LPI 20:1

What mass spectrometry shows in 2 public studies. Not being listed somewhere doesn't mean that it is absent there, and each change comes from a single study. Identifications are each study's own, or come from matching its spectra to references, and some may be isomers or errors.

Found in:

  liver (Mus musculus) | 1 study
  Neuro2A cells (Mus musculus) | 1 study

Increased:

  chronic 10% CCl4 vs olive oil control [liver of adult male mice]: 2.3-fold (n=6)